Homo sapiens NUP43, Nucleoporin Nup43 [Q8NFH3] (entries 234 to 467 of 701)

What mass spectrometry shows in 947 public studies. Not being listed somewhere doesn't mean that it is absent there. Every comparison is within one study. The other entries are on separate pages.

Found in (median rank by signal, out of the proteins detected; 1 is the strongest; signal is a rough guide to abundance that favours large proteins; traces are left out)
induced hepatocytes	rank 2200 of 5900 (1 study)
THP-1 cells	rank 2000 of 5100 (15 studies, middle half 1600 to 2300)
RPTEC/TERT1 cells	rank 1800 of 4000 (1 study)
astrocytes	rank 2000 of 4800 (2 studies, 1800 to 2200)
A1847 cells	rank 1900 of 4400 (1 study)
urothelial tumoroids	rank 1800 of 3800 (1 study)
BLM cells	rank 2500 of 7700 (1 study)
cerebral organoids	rank 2200 of 6100 (5 studies, 1200 to 2900)
22Rv1 cells	rank 2100 of 5100 (8 studies, middle half 1800 to 2600)
H4 neuroglioma cells	rank 1700 of 3500 (1 study)
Merkel cell carcinoma xenograft tumor (Homo sapiens with Mus musculus)	rank 3000 of 11000 (1 study)
HT-29 cells	rank 2600 of 8300 (4 studies, 1100 to 4600)
KM12SM cells	rank 2400 of 6700 (1 study)
mesenchymal stem cells	rank 2400 of 6900 (2 studies, 2000 to 2800)
PL-21 cells	rank 2200 of 5700 (1 study)
telencephalic organoids	rank 2200 of 5900 (1 study)
MDA-MB-231 cells	rank 2000 of 4800 (32 studies, middle half 1500 to 2600)
trophoblast stem cells	rank 2100 of 5200 (2 studies, 1900 to 2300)
brain	rank 2300 of 6300 (1 study)
Huh7 cells (Homo sapiens with SARS coronavirus)	rank 2300 of 6500 (1 study)
mobilized peripheral blood CD34+ cells	rank 2600 of 8300 (1 study)
RKO cells	rank 2100 of 5200 (7 studies, 1600 to 3800)
OE33 cells	rank 2000 of 4600 (2 studies, 1200 to 2700)
SKOV3-IP1 cells	rank 2300 of 6300 (1 study)
LNCaP AI cells	rank 2400 of 6700 (1 study)
KCNR cells	rank 2700 of 8700 (1 study)
urothelial tumor cells	rank 1800 of 3700 (1 study)
U937 cells	rank 2100 of 5400 (6 studies, 1900 to 3400)
MOLT-16 cells	rank 1700 of 3400 (1 study)
HUVEC	rank 2400 of 6500 (5 studies, 2000 to 3200)
ME-1 cells	rank 2200 of 5800 (1 study)
sperm	rank 2100 of 5000 (5 studies, 1300 to 3300)
Panc 10.05 cells	rank 2200 of 5500 (1 study)
Huh7 cells (Homo sapiens with Severe acute respiratory syndrome coronavirus 2)	rank 2300 of 5900 (2 studies, 1700 to 2900)
SD-1 cells	rank 2200 of 5700 (1 study)
H1975 cells	rank 1600 of 3000 (1 study)
SK-N-BE(2) cells (Homo sapiens with Human alphaherpesvirus 3)	rank 2200 of 5600 (1 study)
HSB-2 cells	rank 1700 of 3300 (1 study)
neurons	rank 2300 of 5800 (1 study)
Caco-2 cells (Homo sapiens with Severe acute respiratory syndrome coronavirus 2)	rank 2100 of 5100 (4 studies, 1700 to 3000)
naive pluripotent stem cells	rank 2000 of 4300 (1 study)
jejunal enterocytes	rank 2400 of 6200 (1 study)
SNU-423 cells	rank 2400 of 6600 (1 study)
MO3.13 cells	rank 1500 of 2400 (2 studies, 1100 to 1800)
cervical squamous cell carcinoma cells	rank 2400 of 6300 (1 study)
Caki-2 cells	rank 1700 of 3300 (1 study)
JHOC-5 cells	rank 2500 of 6900 (2 studies, 2300 to 2700)
QH cells	rank 1800 of 3500 (1 study)
H9 embryonic stem cells	rank 2000 of 4600 (1 study)
OCI-Ly1 cells	rank 2700 of 7900 (1 study)
U2OS cells	rank 2300 of 5900 (16 studies, middle half 1600 to 2500)
HPDE cells	rank 1500 of 2500 (1 study)
SUP-T1 cells	rank 1600 of 2700 (2 studies, 1100 to 2100)
iPSC-derived macrophages	rank 2200 of 5300 (3 studies, 1400 to 2500)
double-positive cells	rank 2300 of 5800 (1 study)
SNU-C5 cells (Homo sapiens with Escherichia coli)	rank 2900 of 9100 (1 study)
organotypic epidermis	rank 2500 of 6700 (1 study)
SK-BR-3 cells	rank 2300 of 5700 (2 studies, 1400 to 3200)
PC-3 cells	rank 2400 of 6400 (9 studies, middle half 2000 to 3100)
HSC-6 cells	rank 1700 of 3200 (1 study)
KGN cells	rank 1900 of 4100 (3 studies, 1000 to 2600)
NCI-H2030 cells	rank 2300 of 5600 (2 studies, 2000 to 2600)
LOUCY cells	rank 1800 of 3600 (1 study)
hematopoietic stem cells	rank 1800 of 3500 (1 study)
choroid plexus organoids	rank 2400 of 6300 (1 study)
cholangiocytes	rank 2600 of 7500 (1 study)
2102Ep cells	rank 1700 of 3200 (1 study)
cultured adipocytes	rank 2400 of 6000 (1 study)
placenta barrier model	rank 2600 of 7000 (1 study)
SW480 and SW620 cells	rank 1900 of 3700 (1 study)
OVCAR-8 cells	rank 2400 of 6000 (3 studies, 1400 to 2900)
KM12C cells	rank 2500 of 6800 (1 study)
PL45 cells	rank 1500 of 2500 (1 study)
C1R cells	rank 1500 of 2200 (1 study)
MIA PaCa-2 cells	rank 2200 of 5200 (11 studies, middle half 1600 to 2800)
ACHN cells	rank 1800 of 3400 (1 study)
PNT1A cells	rank 2300 of 5300 (1 study)
NCI-H660 cells	rank 3000 of 9500 (1 study)
hepatic progenitor cells	rank 1800 of 3400 (1 study)
MCF10A cells	rank 2500 of 6300 (7 studies, 1200 to 3600)
Calu-3 cells (Homo sapiens with Severe acute respiratory syndrome coronavirus 2)	rank 2700 of 7400 (4 studies, 2100 to 4400)
keratinocytes	rank 2000 of 4100 (4 studies, 1300 to 2400)
A549 cells (Homo sapiens with Severe acute respiratory syndrome coronavirus 2)	rank 1900 of 3600 (3 studies, 1800 to 2400)
neural progenitor cells	rank 2700 of 7300 (3 studies, 2100 to 2700)
SK-N-SH cells	rank 1800 of 3300 (1 study)
A549 cells	rank 2500 of 6400 (25 studies, middle half 2100 to 3000)
HPB-ALL cells	rank 1800 of 3200 (1 study)
breast tumor	rank 2100 of 4600 (5 studies, 1700 to 3700)
THP-1 macrophages	rank 2300 of 5500 (6 studies, 1900 to 4300)
BT-474 cells	rank 2400 of 5800 (4 studies, 1200 to 3800)
NCI-H1650 cells	rank 1800 of 3300 (1 study)
stratum corneum	rank 1900 of 3500 (1 study)
LNCaP cells	rank 2500 of 6300 (5 studies, 1500 to 3100)
GP2d cells	rank 2500 of 6200 (1 study)
A375 cells	rank 2500 of 6100 (11 studies, middle half 2200 to 2800)
myospheres	rank 1600 of 2500 (1 study)
DLD-1 cells	rank 2100 of 4200 (8 studies, middle half 1900 to 2300)
pleura	rank 2400 of 5500 (1 study)
DU145 cells	rank 2500 of 6200 (2 studies, 1800 to 3200)
iPS cells	rank 2000 of 3800 (4 studies, 1900 to 2400)
HepAD38 cells	rank 2100 of 4400 (1 study)
amniotic fluid cells	rank 1700 of 2700 (1 study)
cultured breast cell line	rank 2700 of 6900 (1 study)
HCT-15 cells	rank 2500 of 5900 (2 studies, 2400 to 2600)
cortical organoids	rank 2300 of 4900 (4 studies, 1700 to 3600)
tumor pericytes	rank 2400 of 5600 (1 study)
imBMEP-A cells	rank 1900 of 3500 (1 study)
midbrain organoids	rank 1600 of 2500 (1 study)
ES-2 cells	rank 2300 of 4800 (1 study)
SK-OV-3 cells	rank 2300 of 4800 (3 studies, 1600 to 2500)
oral squamous cell carcinoma	rank 2200 of 4600 (1 study)
monocytes	rank 1700 of 2800 (1 study)
colorectal tumor	rank 3300 of 10000 (1 study)
peripheral blood leukemia cells	rank 2500 of 5600 (3 studies, 2300 to 2500)
SNU-C5 cells	rank 2900 of 8000 (1 study)
LGG275 astrocytoma cells	rank 2400 of 5300 (1 study)
placenta	rank 1700 of 2500 (1 study)
microglia	rank 2800 of 7200 (1 study)
peripheral blood AML blasts	rank 2500 of 5500 (1 study)
cardiac organoids	rank 2400 of 5200 (2 studies, 2200 to 2600)
Huh7 cells (Homo sapiens with MERS coronavirus)	rank 2700 of 6900 (1 study)
fibroblasts	rank 2700 of 6800 (5 studies, 2100 to 4700)
chronic lymphocytic leukemia cells	rank 2100 of 4000 (2 studies, 1500 to 2700)
pancreatic stellate cells	rank 2200 of 4200 (1 study)
brain microvascular endothelial cells	rank 2300 of 4900 (5 studies, 1800 to 2600)
monocyte-derived macrophages	rank 2500 of 5800 (5 studies, 1600 to 3400)
NCH82 cells	rank 1700 of 2600 (1 study)
KMS-34 cells	rank 2300 of 4700 (1 study)
T cells	rank 2000 of 3700 (5 studies, 1100 to 3700)
MOLT-4 cells	rank 2500 of 5600 (2 studies, 2300 to 2700)
SK-N-SH cells (Homo sapiens with Japanese encephalitis virus)	rank 1900 of 3200 (1 study)
N/TERT keratinocytes	rank 2300 of 4700 (1 study)
pheochromocytoma cells	rank 2000 of 3600 (1 study)
A431/CCKBR cells	rank 2000 of 3500 (1 study)
pancreatic neuroendocrine neoplasm	rank 2800 of 7000 (1 study)
HPNE cells	rank 2400 of 4900 (1 study)
JeKo-1 cells	rank 2500 of 5500 (1 study)
Patu-T cells	rank 1800 of 2800 (1 study)
GAMG cells	rank 2800 of 7000 (2 studies, 1600 to 4000)
PeTa cells	rank 2100 of 3700 (1 study)
memory T cells	rank 2500 of 5500 (1 study)
NCI-H1975 cells	rank 2500 of 5500 (2 studies, 2000 to 3000)
THP-1 cells (Homo sapiens with Mycobacterium marinum)	rank 1900 of 3100 (1 study)
iPSC-derived astrocytes	rank 2800 of 6800 (4 studies, 1100 to 3100)
DAOY cells	rank 2600 of 5900 (2 studies, 1500 to 3800)
SK-N-SH cells (Homo sapiens with West Nile virus)	rank 1900 of 3200 (1 study)
thymus	rank 1900 of 3100 (1 study)
NCI-H1568 cells	rank 2900 of 7200 (1 study)
glioblastoma stem cells	rank 1700 of 2500 (1 study)
osteosarcoma cells	rank 2900 of 7100 (1 study)
T47D cells	rank 2500 of 5200 (6 studies, 1200 to 4100)
monocytes (Homo sapiens with Zika virus)	rank 1800 of 2800 (1 study)
Hs 766T cells	rank 1800 of 2700 (1 study)
pluripotent stem cell-derived neurons	rank 2200 of 4100 (1 study)
SW1990 cells	rank 2900 of 7000 (1 study)
SCC-25 cells	rank 2000 of 3300 (1 study)
naive T cells	rank 2600 of 5400 (1 study)
craniopharyngioma	rank 2100 of 3600 (1 study)
HFFF-TERT fibroblasts (Homo sapiens with human cytomegalovirus)	rank 2700 of 5800 (1 study)
mesangial cells	rank 2900 of 6800 (1 study)
pericytes (Homo sapiens with Human immunodeficiency virus 1 with Severe acute respiratory syndrome coronavirus 2)	rank 2800 of 6500 (1 study)
Ewing sarcoma cells	rank 3000 of 7300 (1 study)
SUM159PT cells	rank 2600 of 5600 (4 studies, 1800 to 4400)
MM.1S cells	rank 2700 of 5900 (7 studies, 1700 to 4900)
AsPC-1 cells	rank 2600 of 5300 (2 studies, 2400 to 2700)
cortical plate	rank 1800 of 2600 (1 study)
IGROV1 cells	rank 2500 of 5200 (1 study)
HPAF-II cells	rank 2500 of 4900 (1 study)
ACH-3P cells	rank 1800 of 2600 (1 study)
HFF-1 cells (Homo sapiens with Human betaherpesvirus 5)	rank 2500 of 5100 (1 study)
skeletal muscle fibers	rank 2000 of 3200 (1 study)
MDA-MB-415 cells	rank 2200 of 4000 (1 study)
pericytes (Homo sapiens with Severe acute respiratory syndrome coronavirus 2)	rank 2800 of 6500 (1 study)
differentiated neural progenitor cells	rank 2700 of 5900 (1 study)
hepatocyte-like cells	rank 2000 of 3300 (1 study)
N/TERT-1 keratinocytes	rank 2900 of 6900 (1 study)
articular chondrocytes	rank 3000 of 7200 (1 study)
CD34+ hematopoietic stem/progenitor cells	rank 3000 of 7000 (1 study)
MDA-MB-231-LM2 cells	rank 2700 of 5600 (1 study)
TEX cells	rank 2900 of 6800 (1 study)
RPMI-8226 cells	rank 2800 of 6200 (2 studies, 2400 to 3200)
MDA-MB-468 cells	rank 2700 of 5600 (5 studies, 2000 to 3500)
HCCLM3 cells	rank 2700 of 5800 (1 study)
skin-derived mast cells	rank 2300 of 4100 (1 study)
CD4+ CAR-T cells	rank 2600 of 5100 (1 study)
Capan-2 cells	rank 2500 of 4900 (1 study)
blood	rank 2100 of 3400 (1 study)
epithelial cells	rank 1900 of 2900 (1 study)
MCF-7 cells	rank 2800 of 5900 (23 studies, middle half 2500 to 3100)
giant cell tumor of bone cells	rank 3000 of 7000 (1 study)
A549 cells (Homo sapiens with Influenza A virus)	rank 3000 of 7100 (4 studies, 2400 to 4500)
lung tumor	rank 2900 of 6600 (3 studies, 2500 to 2900)
HFFF-TERT fibroblasts (Homo sapiens with Vaccinia virus)	rank 2700 of 5800 (1 study)
OMM2.3 cells	rank 2100 of 3300 (1 study)
pericytes	rank 2900 of 6500 (1 study)
aortic smooth muscle cells	rank 2600 of 5300 (1 study)
HMEC-1 cells	rank 2100 of 3300 (1 study)
BxPC-3 cells	rank 2100 of 3400 (2 studies)
Ewing sarcoma xenograft tumors (Homo sapiens with Mus musculus)	rank 2700 of 5600 (1 study)
AMO-1 cells	rank 2600 of 5300 (1 study)
hTERT RPE-1 cells	rank 3200 of 7800 (2 studies, 2200 to 4200)
Flp-In T-REx 293 cells	rank 3300 of 8300 (1 study)
HK-2 cells (Homo sapiens with Severe acute respiratory syndrome coronavirus 2)	rank 2400 of 4300 (1 study)
Ishikawa cells	rank 2700 of 5400 (2 studies, 2400 to 3000)
liver metastasis	rank 3100 of 7000 (1 study)
HFF-1 cells	rank 2700 of 5400 (3 studies, 1900 to 3700)
HFFF-TERT fibroblasts	rank 2800 of 5700 (1 study)
induced neurons	rank 3000 of 6700 (4 studies, 1900 to 3900)
lung	rank 3500 of 8800 (3 studies, 3100 to 4600)
dentate gyrus	rank 2600 of 4900 (1 study)
CD3+ T cells	rank 2100 of 3100 (1 study)
fibroblasts (Homo sapiens with Human betaherpesvirus 5)	rank 3100 of 6900 (1 study)
skin organoid epidermis	rank 3100 of 7100 (1 study)
transplanted colon organoids	rank 3000 of 6700 (1 study)
iPSC-derived neuronal cells	rank 3300 of 7600 (1 study)
SCC13 cells	rank 2500 of 4400 (1 study)
SK-MEL-147 cells	rank 3300 of 8000 (1 study)
tonsil	rank 2600 of 5000 (1 study)
UPMD2 cells	rank 2100 of 3200 (1 study)
melanoma	rank 3200 of 7300 (3 studies, 2500 to 4900)
RPE1 cells	rank 2700 of 5100 (2 studies, 1800 to 3500)
AGS cells	rank 2700 of 5300 (3 studies, 1700 to 3200)
pancreas	rank 3000 of 6200 (3 studies, 750 to 4000)
placental villi (Homo sapiens with Zika virus)	rank 2100 of 3200 (1 study)
CD34+ bone marrow cells	rank 2400 of 4100 (1 study)
BT-20 cells	rank 2900 of 6000 (2 studies, 2300 to 3500)
anterior lens capsule	rank 2800 of 5500 (1 study)
granulosa cells	rank 2600 of 4600 (3 studies, 2100 to 3400)
brain organoids (Homo sapiens with Oropouche virus)	rank 2700 of 5200 (1 study)
umbilical vein endothelial cells	rank 2800 of 5600 (4 studies, 1600 to 3300)
gingival fibroblasts (Homo sapiens with Human alphaherpesvirus 1)	rank 2700 of 5200 (1 study)
U1 cells (Homo sapiens with Human immunodeficiency virus 1)	rank 3100 of 6400 (1 study)
testis	rank 2900 of 5700 (1 study)
dental pulp stem cells	rank 2500 of 4400 (1 study)